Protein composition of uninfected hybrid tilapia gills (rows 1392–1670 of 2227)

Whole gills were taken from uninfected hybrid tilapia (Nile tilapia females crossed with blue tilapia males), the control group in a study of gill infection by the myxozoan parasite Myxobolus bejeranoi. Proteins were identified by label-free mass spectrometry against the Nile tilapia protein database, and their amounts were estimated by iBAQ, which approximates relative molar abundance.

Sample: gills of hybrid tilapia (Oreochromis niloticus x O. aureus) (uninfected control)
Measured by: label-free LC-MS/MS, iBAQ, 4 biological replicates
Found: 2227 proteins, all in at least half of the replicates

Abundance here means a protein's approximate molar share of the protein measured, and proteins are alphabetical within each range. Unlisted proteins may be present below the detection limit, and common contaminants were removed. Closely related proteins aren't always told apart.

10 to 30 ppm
abce1 ATP binding cassett
acadl acyl-CoA dehydrog
acp2 lysosomal acid phosp
acsl1a acyl-CoA syntheta
adam10a ADAM metallopepti
add1 adducin 1
add3a gamma-adducin
adh8b alcohol dehydrogen
adka adenosine kinase
adpgk ADP dependent gluc
adsl adenylosuccinate lya
adss1 adenylosuccinate sy
aip aryl hydrocarbon rece
ak4 adenylate kinase 4
aldh5a1 succinate-s
ANK1 ankyrin 1, erythro
ANXA2 annexin A2
anxa3a annexin A3a
anxa6 annexin A6
ap1m1 adaptor related p
appl1 adaptor protein, p
arpc1a actin related prot
arsa arylsulfatase A
asns asparagine syntheta
atg3 autophagy related 3
atic 5-aminoimidazole-4-c
auh AU RNA binding protein
A_TRINITY_DN137_c0_g1_i16_i1.p2
bdh1 D-beta-hydroxybutyra
BLTP2 KIAA0100 ortholog
btf3 basic transcription
BTK Bruton tyrosine kina
bzw1a basic leucine zip
c4b complement C4
C8A complement C8 alpha ch
calr calreticulin
capn1 calpain-1 catalytic
carhsp1 calcium regulated h
cars1 cysteinyl-tRNA synth
casq1b calsequestrin-1
ccdc22 coiled-coil
cd2ap CD2 associated pro
cdh5 cadherin-5
cetp cholesteryl ester tra
chmp2a charged multivesicul
chmp4bb charged multives
CLCN2 chloride channel prot
clint1a clathrin interac
clptm1 CLPTM1 regulator
cnbpa cellular nucleic a
copb1 coatomer protein co
cops4 COP9 signalosome su
CPT1A carnitine O-palmito
crkl v-crk avian sarcoma
ctnnb1 catenin beta 1
ctsd cathepsin D
ctsla cathepsin L1
C_TRINITY_DN1536174_c0_g1_i1_i1.p1
dcps decapping enzyme, s
ddx17 DEAD-box helicase 1
ddx19b ATP-dependent RNA
dek protein DEK
dera deoxyribose-phosphate a
dgkaa diacylglycerol kinas
dhx15 pre-mRNA-splicing
dnm2a dynamin 2
drg1 developmentally reg
DYNC1H1 dynein cytoplasm
eef1e1 eukaryotic transla
efemp2a EGF containing f
ehd4 EH domain-containing
eif2a eukaryotic transla
eif3m eukaryotic transla
eif4bb eukaryotic transl
eif5 eukaryotic translati
eml2 echinoderm microtub
enpp1 ectonucleotide py
ENPP2 ectonucleotide pyro
ENSONIP00000001096.2
ENSONIP00000002672.2
ENSONIP00000003516.2 paraoxonase 2
ENSONIP00000004251.2 NAD(P)H dehydrogenase
ENSONIP00000004546.2
ENSONIP00000006056.2 ladderlectin-like
ENSONIP00000006285.2
ENSONIP00000006330.2 immune-associated nucleotide-binding p
ENSONIP00000008384.2 alpha-2-macroglobulin
ENSONIP00000009146.2 neural cell adhesion molecule 3
ENSONIP00000009504.2
ENSONIP00000010740.1 cathepsin D
ENSONIP00000011645.2 complement factor properdin
ENSONIP00000013827.2 fetuin-B
ENSONIP00000014034.1 myosin heavy chain, fast skeletal musc
ENSONIP00000014366.2
ENSONIP00000014428.2
ENSONIP00000015457.1 radixin
ENSONIP00000015737.2
ENSONIP00000016291.2
ENSONIP00000016661.2 POF1B actin binding protein
ENSONIP00000017429.1 glutathione hydrolase 5 proenzyme
ENSONIP00000018530.2 deoxyribonuclease-1
ENSONIP00000022966.2 myosin-10
ENSONIP00000024472.2 paxillin
ENSONIP00000024711.1 RNA-binding protein with serine-rich
ENSONIP00000029575.1
ENSONIP00000029915.1
ENSONIP00000032379.1 cytosolic sulfotransferase 2
ENSONIP00000034366.1 drebrin-like protein A
ENSONIP00000036360.1
ENSONIP00000036912.1
ENSONIP00000042742.1 protein SSUH2 homolog
ENSONIP00000043796.1
ENSONIP00000046729.1
ENSONIP00000047447.1
ENSONIP00000049967.1
ENSONIP00000052538.1
ENSONIP00000054090.1 peroxisomal N(1)-acetyl-spermine/spe
ENSONIP00000056701.1 thiosulfate:glutathione sulfurtransf
ENSONIP00000061034.1 high mobility group protein B2
ENSONIP00000061720.1 protein tyrosine phosphatase receptor
ENSONIP00000062335.1 supervillin
ENSONIP00000062940.1 integrin beta-2
ENSONIP00000066158.1
ENSONIP00000066519.1 NADH:ubiquinone oxidoreductase subun
ENSONIP00000067095.1 suppressor of tumorigenicity 14 prot
ENSONIP00000067222.1
ENSONIP00000072373.1
ENSONIP00000073621.1
ENSONIP00000073673.1
ENSONIP00000074466.1
ENSONIP00000074673.1 tetraspanin-8
ENSONIP00000074848.1
ENSONIP00000079109.1 uncharacterized LOC102083195
ERLIN2 erlin-2
etf1a eukaryotic transla
evpla envoplakin
faf2 Fas associated fact
fbln1 fibulin 1
fen1 flap structure-speci
FHL2 four and a half LI
fkbp1b FKBP prolyl isomer
FLNC filamin-C
FNBP1 formin binding prot
FSCN1 fascin actin-bundli
ftr83 tripartite motif-co
gale UDP-galactose-4-ep
gclm glutamate-cysteine
gdi1 rab GDP dissociation
ggh gamma-glutamyl hydrol
glb1 galactosidase beta 1
gmppb GDP-mannose pyropho
gps1 G protein pathway suppre
grhpra glyoxylate reduct
gstk1 glutathione S-tra
hcls1 src substrate cor
hdac1 probable histone d
hmbsa hydroxymethylbilane
hnrnpa0b heterogeneous n
hnrnpr heterogeneous nuc
homer2 homer scaffold pr
hspb1 heat shock protein
hyou1 hypoxia up-regulate
hypk huntingtin interacting
idh3g isocitrate dehydro
ifi35 interferon induced
INPP1 inositol polyphosp
ist1 IST1 factor associa
itgb1a integrin subunit b
itpa inosine triphosphat
KIF1C kinesin-like prote
KIF5B kinesin-1 heavy ch
kpna4 karyopherin subuni
kpnb3 importin 5
LARS1 leucyl-tRNA synthe
ldb3a LIM domain-binding prot
ldb3b LIM domain-binding
lgals3a galectin-3
lman2lb VIP36-like protein
lpp LIM domain containin
mapk1 mitogen-activated
mcm3 minichromosome maintena
mcm6 minichromosome mainte
minpp1a multiple inosit
mpc2b mitochondrial pyru
mtap methylthioadenosine
myl2b myosin regulatory li
MYLK myosin light chain kina
myo1eb myosin IEb
nap1l4a nucleosome assemb
napgb NSF attachment pro
ndrg2 protein NDRG2
ndufb8 NADH:ubiquinone ox
necap2 NECAP endocytosis
niban2a niban-like prote
NID2 nidogen 2a (osteonid
nipsnap3a protein NipSnap
nmt1a N-myristoyltransfer
nsfb vesicle-fusing ATPase
nt5c2l1 5-nucleotidase,
nudt21 nudix hydrolase 21
NUP210 nucleoporin 210
nup93 nucleoporin 93
oxsr1a oxidative stress re
pdcd10a programmed cell
pdlim7 PDZ and LIM domai
PFKL phosphofructokinase
pgm3 phosphoglucomutase 3
pgm5 phosphoglucomutase
pip4k2aa phosphatidylino
PITPNB phosphatidylinosi
plbd1a phospholipase B-lik
plod2 procollagen-lysine
porb P450 (cytochrome)
ppa2 inorganic pyrophosph
ppp1r7 protein phosphata
PRKCD protein kinase C de
prpf40a pre-mRNA proces
psmb4 proteasome 20S subun
psmg3 proteasome assembl
PTBP3 polypyrimidine trac
ptpn2a tyrosine-protein ph
pvalb4 parvalbumin beta
pycr1a pyrroline-5-carbo
pygl glycogen phosphoryl
rad21a double-strand-br
rad23a RAD23 homolog A, nuc
rae1 ribonucleic acid ex
rbm39b RNA-binding prote
rbm4.1 RNA-binding protein
RPL5 60S ribosomal prote
rps6ka3b ribosomal protein
rrbp1a ribosome-binding
safb scaffold attachmen
sccpdha.1 saccharopine d
serpinc1 serpin family
sf3a1 splicing factor 3a
sf3b2 splicing factor 3b
sfpq splicing factor pr
si:ch211-198a12.6 zinc f
si:dkey-10o6.2 2-oxoglut
si:dkey-69o16.5 alpha-as
sirt2 sirtuin 2
smpd2a sphingomyelin phosph
snrnp40 small nuclear ri
snrpb small nuclear ribonu
snx5 sorting nexin 5
soul4 heme-binding protei
spcs2 signal peptidase
ssrp1a structure specifi
stat3 signal transducer a
stat6 signal transducer
stk26 serine/threonine ki
stoml2 stomatin like 2
stx7 syntaxin 7
stxbp3 syntaxin binding
suclg2 succinate-CoA lig
syk spleen associated tyros
tcirg1b V-type proton AT
tjp2a tight junction pro
TMX3 thioredoxin related
tnn tenascin N
TNPO1 transportin 1
top2b DNA topoisomerase
triobpb TRIO and F-actin
tsn translin
u2af1 splicing factor U2
uba2 ubiquitin like modifie
uchl5 ubiquitin C-termi
ugp2a UTP--glucose-1-phosph
uso1 USO1 vesicle transpo
USP7 ubiquitin specific
vars1 valyl-tRNA synthet
vta1 vesicle trafficking
vwa1 von Willebrand fac
zgc:101858 3-oxoacyl-
zgc:103438 digestive cys
zgc:85789 linkage group 1
zgc:86896
zyx zyxin